## Effect of 11 Gy total-body irradiation on spleen metabolites in saline-infused mice

This comparison uses the highest radiation dose in a study of irradiation and iron overload in mice. Animals given saline infusions were exposed to 11 Gy of caesium-137 gamma rays in two split fractions, and their spleens were analysed by LC-MS four days later. Unirradiated saline-infused mice serve as the reference.

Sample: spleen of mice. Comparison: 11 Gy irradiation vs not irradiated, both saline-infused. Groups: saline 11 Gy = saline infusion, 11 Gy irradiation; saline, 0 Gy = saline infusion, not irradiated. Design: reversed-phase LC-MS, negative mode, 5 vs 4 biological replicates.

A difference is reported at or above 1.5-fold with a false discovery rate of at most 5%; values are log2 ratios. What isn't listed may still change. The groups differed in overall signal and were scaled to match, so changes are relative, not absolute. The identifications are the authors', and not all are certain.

Of 85 compounds tested, 13 were higher and 15 lower in “saline 11 Gy” than in “saline, 0 Gy”.

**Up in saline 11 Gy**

| Metabolite | Log2 fold change |
| --- | --- |
| N-Acetylcitrulline | +2.2 |
| 6-Phosphogluconolactone | +1.9 |
| Ribose 1-phosphate | +1.5 |
| Glucose | +1.1 |
| FA 18:1 | +0.9 |
| Fructose 6-phosphate | +0.9 |
| 2-Aminomuconic acid | +0.8 |
| 5,6-Dihydrothymine | +0.8 |
| S1P | +0.8 |
| N-Acetylneuraminic acid | +0.7 |
| N-Glycolylneuraminic acid | +0.7 |
| FA 20:4 | +0.6 |
| Docosahexaenoic acid | +0.6 |

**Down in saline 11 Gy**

| Compound | Log2 fold change |
| --- | --- |
| ATP | -4.9 |
| CDP | -4.3 |
| GDP | -3.6 |
| ADP | -2.8 |
| Quinolinic acid | -2.8 |
| Phosphoenolpyruvic acid | -2.1 |
| Succinic acid | -1.8 |
| Fructose 1,6-bisphosphate | -1.8 |
| Thymidine | -1.7 |
| 2-Phosphoglyceric acid or 3-Phosphoglyceric acid | -1.2 |
| CDP-ethanolamine | -0.9 |
| Arabitol or Xylitol or Ribitol | -0.7 |
| Phosphoethanolamine | -0.7 |
| 3-Sulfocatechol | -0.7 |
| Xanthine | -0.7 |

6-Phosphogluconolactone, the first product of the oxidative pentose phosphate pathway, is higher, as are fructose 6-phosphate and ribose 1-phosphate. Fructose 1,6-bisphosphate, phosphoenolpyruvate, succinate and ATP are lower. The spleen at this dose is depleted of lymphocytes, which likely contributes to these differences.